## Snrpa U1 small nuclear ribonucleoprotein A, Mus musculus (entries 1 to 204 of 408)

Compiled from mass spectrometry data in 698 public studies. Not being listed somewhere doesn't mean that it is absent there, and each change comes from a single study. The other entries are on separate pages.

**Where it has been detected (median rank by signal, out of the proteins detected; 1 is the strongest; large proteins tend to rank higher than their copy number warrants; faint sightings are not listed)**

• blood myeloid cells	no. 76 of 6000 (1 study)
• orthotopic ovarian tumor	no. 63 of 930 (1 study)
• spinal cord stem cell cultures	no. 210 of 4900 (1 study)
• ovary	no. 340 of 6900 (2 studies, 180 to 510)
• marginal zone B cells	no. 310 of 4900 (1 study)
• splenic marginal zone B cells	no. 310 of 4900 (1 study)
• forebrain excitatory neurons	no. 310 of 4700 (1 study)
• tail tendon	no. 260 of 2300 (1 study)
• B cells	no. 440 of 6000 (3 studies, 420 to 1200)
• spleen B cells	no. 450 of 5900 (2 studies, 400 to 510)
• pancreatic cancer organoids	no. 420 of 5100 (1 study)
• Neuro-2a cells	no. 430 of 5200 (4 studies, 320 to 1600)
• pancreatic cancer cells	no. 500 of 7100 (1 study)
• blood basophils	no. 370 of 3700 (1 study)
• T cells	no. 450 of 5100 (4 studies, 230 to 490)
• mast cells	no. 520 of 6600 (1 study)
• CGR8 cells	no. 500 of 6000 (1 study)
• blood progenitor cells	no. 620 of 8300 (1 study)
• lung adenocarcinoma cells	no. 510 of 5500 (1 study)
• cytotoxic T cells	no. 580 of 6600 (5 studies, 550 to 900)
• cultured microglia	no. 610 of 7000 (1 study)
• primary neurons	no. 700 of 9200 (1 study)
• activated B cells	no. 650 of 7800 (2 studies, 430 to 870)
• hematopoietic progenitor cells	no. 600 of 6600 (1 study)
• pancreatic epithelial cells	no. 550 of 5400 (1 study)
• spermatocytes	no. 630 of 7000 (1 study)
• lymph node T cells	no. 640 of 7000 (1 study)
• leukemia stem cells	no. 600 of 6100 (2 studies, 440 to 760)
• BMA3.1A7 cells	no. 580 of 5500 (1 study)
• preMegE bone marrow progenitors	no. 520 of 4200 (1 study)
• cortical cultures	no. 420 of 2700 (2 studies, 270 to 560)
• thymus	no. 720 of 7800 (3 studies, 640 to 1500)
• peritoneal macrophages	no. 670 of 6800 (1 study)
• posterior presomitic mesoderm	no. 700 of 7400 (1 study)
• MEF cells	no. 590 of 5100 (1 study)
• activated CD4+ T cells	no. 560 of 4600 (2 studies, 480 to 640)
• neocortex	no. 590 of 5100 (1 study)
• neuroblastoma tumor	no. 760 of 8200 (2 studies, 750 to 760)
• cortical cultures (Mus musculus with Human alphaherpesvirus 1)	no. 540 of 4100 (1 study)
• BV-2 cells	no. 660 of 6000 (5 studies, 450 to 1000)
• LM3 cells	no. 650 of 5800 (1 study)
• dentate gyrus granule cell layer	no. 520 of 3700 (1 study)
• neural stem cells	no. 540 of 4000 (3 studies, 210 to 1600)
• spermatogonia	no. 660 of 5900 (2 studies, 620 to 710)
• femur	no. 690 of 6200 (1 study)
• preCFU-E bone marrow progenitors	no. 580 of 4400 (1 study)
• cardiac outflow tract	no. 700 of 6200 (1 study)
• natural killer cells	no. 600 of 4600 (2 studies, 580 to 620)
• liver sinusoidal endothelial cells	no. 720 of 6500 (1 study)
• CD4+ T cells	no. 700 of 6100 (9 studies, middle half 450 to 840)
• Th17 cells	no. 610 of 4600 (2 studies)
• Hoxb8-FL cells	no. 460 of 2600 (1 study)
• pelvis	no. 710 of 6100 (1 study)
• RAW264.7 cells	no. 660 of 5100 (4 studies, 380 to 830)
• naive CD8+ T cells	no. 630 of 4700 (2 studies, 220 to 1000)
• anterior presomitic mesoderm	no. 800 of 7500 (1 study)
• T-cell blasts	no. 610 of 4100 (1 study)
• forearm bone	no. 770 of 6400 (1 study)
• embryonic cerebral cortex	no. 760 of 6200 (2 studies, 420 to 1100)
• somites	no. 840 of 7500 (1 study)
• pluripotent stem cells	no. 830 of 7000 (1 study)
• round spermatids	no. 770 of 6100 (2 studies, 530 to 1000)
• CD8+ T cells	no. 800 of 6500 (15 studies, middle half 560 to 900)
• bone marrow	no. 790 of 6200 (3 studies, 720 to 1200)
• mammary tumor cells	no. 520 of 2700 (1 study)
• bone marrow pro/pre-B cells	no. 650 of 4200 (1 study)
• MutuDC cells	no. 820 of 6400 (1 study)
• embryonic stem cells	no. 720 of 5000 (25 studies, middle half 590 to 890)
• neural progenitor cells	no. 490 of 2400 (3 studies, 380 to 960)
• tenocytes	no. 810 of 6200 (1 study)
• LLC cells	no. 760 of 5500 (1 study)
• gastruloids	no. 730 of 5000 (1 study)
• head	no. 800 of 5800 (1 study)
• microglia	no. 830 of 6100 (8 studies, middle half 570 to 980)
• induced regulatory T cells	no. 670 of 3800 (1 study)
• B16 cells	no. 830 of 5600 (1 study)
• fibroblasts	no. 890 of 6400 (2 studies, 710 to 1100)
• muscle stem cells	no. 860 of 5900 (2 studies, 650 to 1100)
• ML-1 cells	no. 940 of 7000 (1 study)
• primary myoblasts	no. 800 of 5000 (2 studies, 630 to 970)
• AML cells	no. 840 of 5600 (1 study)
• Hepa 1-6 cells	no. 880 of 6100 (2 studies, 740 to 1000)
• small cell lung cancer cells	no. 860 of 5700 (1 study)
• kidney glomerulus	no. 1100 of 8800 (1 study)
• NIH-3T3 cells	no. 790 of 4900 (7 studies, 620 to 2300)
• splenic red pulp macrophages	no. 910 of 6400 (1 study)
• inhibitory forebrain neurons	no. 710 of 3800 (1 study)
• Paneth cells (Mus musculus with Salmonella enterica)	no. 790 of 4600 (1 study)
• cancer-associated fibroblasts	no. 870 of 5500 (1 study)
• cortical neurons	no. 840 of 5200 (8 studies, middle half 620 to 1200)
• Paneth cells	no. 790 of 4600 (1 study)
• peritoneal exudate cells	no. 810 of 4700 (1 study)
• C2C12 cells	no. 920 of 6100 (2 studies, 590 to 1200)
• retina	no. 660 of 3100 (15 studies, middle half 530 to 800)
• Ba/F3 cells	no. 850 of 4900 (3 studies, 760 to 1100)
• J774A.1 cells	no. 940 of 5900 (1 study)
• activated splenocytes	no. 870 of 5000 (1 study)
• NSC-34 cells	no. 980 of 6300 (1 study)
• glomerulus	no. 800 of 4200 (5 studies, 570 to 1500)
• rod photoreceptors	no. 410 of 1100 (1 study)
• bEnd.3 cells	no. 920 of 5300 (2 studies, 870 to 970)
• peritoneal mast cells	no. 860 of 4700 (1 study)
• blastocyst	no. 820 of 4200 (5 studies, 560 to 1400)
• fetal liver HSPCs	no. 790 of 3800 (1 study)
• IMG microglial cells	no. 1100 of 7700 (2 studies, 760 to 1500)
• hepatoma cells	no. 1200 of 8600 (1 study)
• E0771 cells	no. 1000 of 6000 (1 study)
• testis	no. 940 of 5200 (9 studies, middle half 850 to 1200)
• pre-B cells	no. 710 of 3000 (2 studies, 460 to 960)
• Renca cells	no. 400 of 920 (1 study)
• spleen	no. 1100 of 6600 (11 studies, middle half 910 to 1400)
• lung tumor	no. 940 of 5000 (2 studies, 760 to 1100)
• intestine	no. 1000 of 6000 (4 studies, 610 to 2100)
• neural retina	no. 1100 of 6200 (2 studies, 750 to 1400)
• bone marrow monocytes	no. 870 of 4100 (1 study)
• calvaria	no. 920 of 4600 (1 study)
• CLU177 cells	no. 880 of 4100 (1 study)
• immortalized macrophages	no. 810 of 3400 (2 studies, 600 to 1000)
• intestinal organoids	no. 930 of 4600 (3 studies, 750 to 1700)
• cultured hippocampal neurons	no. 920 of 4400 (1 study)
• γδT17 cells	no. 1100 of 6100 (1 study)
• embryonic fibroblasts	no. 990 of 4800 (26 studies, middle half 790 to 1300)
• colon epithelium (Mus musculus with Citrobacter rodentium)	no. 1100 of 6300 (1 study)
• cone photoreceptors	no. 480 of 1100 (1 study)
• cortical GFP-negative cells	no. 910 of 3900 (2 studies, 710 to 1100)
• cortical projection neurons	no. 560 of 1400 (1 study)
• hippocampal CA pyramidal cell layer	no. 910 of 3800 (1 study)
• Hoxb8 progenitor cells	no. 1000 of 4800 (1 study)
• embryo head	no. 1300 of 7400 (1 study)
• AML12 cells	no. 980 of 4100 (3 studies, 790 to 1400)
• preosteoclasts	no. 1200 of 5600 (1 study)
• intestinal epithelial cells	no. 1300 of 7300 (1 study)
• bone marrow neutrophils	no. 930 of 3400 (3 studies, 590 to 1300)
• bone marrow-derived macrophages	no. 1200 of 5600 (10 studies, middle half 1100 to 1600)
• colon (Mus musculus with Citrobacter rodentium)	no. 1100 of 4700 (1 study)
• splenic CD4+ T cells	no. 660 of 1700 (1 study)
• RIL-175 cells	no. 700 of 1900 (1 study)
• oocytes	no. 1100 of 4700 (2 studies, 790 to 1400)
• skin	no. 840 of 2700 (3 studies, 820 to 1100)
• small intestine	no. 1300 of 6000 (2 studies, 1000 to 1500)
• spinal cord macrophages	no. 1500 of 8400 (1 study)
• bone marrow inflammatory monocytes	no. 1300 of 6700 (1 study)
• macrophages	no. 1300 of 5500 (2 studies, 1200 to 1300)
• brain endothelial cells	no. 1100 of 4300 (5 studies, 570 to 1600)
• thoracic aorta	no. 1500 of 7900 (1 study)
• ileum	no. 1300 of 6100 (1 study)
• NCU10K cells	no. 1000 of 3600 (1 study)
• B16-F10 cells	no. 1500 of 7400 (1 study)
• hepatocytes	no. 1400 of 6600 (3 studies, 680 to 1800)
• Hoxb8-derived macrophages	no. 1200 of 5100 (2 studies, 1100 to 1400)
• cortical thymic epithelial cells	no. 940 of 2900 (1 study)
• tendon	no. 1100 of 3600 (1 study)
• alveolar macrophages	no. 1100 of 4000 (1 study)
• lung	no. 1300 of 5700 (18 studies, middle half 1100 to 1900)
• glomeruli	no. 1700 of 9700 (1 study)
• pancreatic islets	no. 1400 of 5900 (5 studies, 990 to 2400)
• osteoclasts	no. 1000 of 3400 (1 study)
• ear dermis	no. 800 of 2000 (1 study)
• cerebellum	no. 1200 of 4800 (10 studies, middle half 890 to 2000)
• paw skin	no. 1500 of 6900 (2 studies, 1400 to 1600)
• kidney medullary cells	no. 1200 of 4200 (1 study)
• dorsal root ganglion	no. 1600 of 7900 (3 studies, 1400 to 1900)
• LSK hematopoietic stem and progenitor cells	no. 710 of 1500 (1 study)
• back skin	no. 1100 of 3600 (1 study)
• lineage-negative bone marrow cells	no. 1200 of 4000 (1 study)
• visceral adipose tissue	no. 1500 of 6300 (2 studies, 1200 to 1700)
• glomerular endothelial cells	no. 1200 of 4000 (1 study)
• Hoxb8-derived neutrophils	no. 1200 of 3900 (1 study)
• activated T cells	no. 890 of 2300 (1 study)
• dentate gyrus	no. 1200 of 3800 (2 studies, 1100 to 1200)
• pancreas	no. 1600 of 7400 (2 studies)
• primary hepatocytes	no. 1300 of 4900 (2 studies, 930 to 1700)
• adipose tissue	no. 1500 of 6500 (1 study)
• alveolar type 2 cells	no. 1200 of 3700 (1 study)
• naive CD4+ T cells	no. 1100 of 3500 (4 studies, 880 to 1500)
• spinal cord neural stem cells	no. 1400 of 5400 (1 study)
• lung fibroblasts	no. 1600 of 7100 (1 study)
• morula	no. 1100 of 3500 (2 studies, 1000 to 1200)
• cerebral microvessels	no. 920 of 2300 (1 study)
• large intestine	no. 1600 of 7300 (1 study)
• gastric epithelial cells	no. 1300 of 4400 (1 study)
• back skin dermis	no. 840 of 1900 (1 study)
• RAW264.7 cells (Mus musculus with Streptococcus suis)	no. 1000 of 2800 (1 study)
• C2C12 myotubes	no. 1200 of 3800 (3 studies, 570 to 1300)
• mesangial cells	no. 1100 of 3500 (1 study)
• calvarial osteoblasts	no. 1300 of 4800 (1 study)
• immortalized bone marrow-derived macrophages	no. 1300 of 4400 (5 studies, 670 to 1600)
• Pfa1 embryonic fibroblasts	no. 860 of 1900 (1 study)
• olfactory bulb	no. 1200 of 3600 (3 studies, 790 to 4700)
• proximal colon	no. 1500 of 5900 (1 study)
• spleen T cells	no. 1100 of 3300 (1 study)
• lung neutrophils	no. 1300 of 4000 (2 studies, 820 to 1700)
• circle of Willis	no. 1300 of 4000 (1 study)
• subcutaneous adipose tissue	no. 1600 of 6200 (2 studies, 1400 to 1800)
• lens	no. 1100 of 3100 (2 studies, 740 to 1500)
• midbrain	no. 1400 of 5100 (1 study)
• N9 microglia	no. 1600 of 6300 (1 study)
• hematopoietic stem cells	no. 790 of 1500 (3 studies, 500 to 820)
• prostate	no. 1100 of 3100 (2 studies, 1000 to 1200)
• dorsal root ganglion macrophages	no. 870 of 1900 (1 study)
• lung tumor-derived cells	no. 920 of 2000 (1 study)
• distal colon	no. 1600 of 6000 (1 study)
• small intestine epithelium	no. 1300 of 4200 (2 studies, 1100 to 1600)
• hippocampal neurons	no. 1800 of 7300 (2 studies, 1300 to 2200)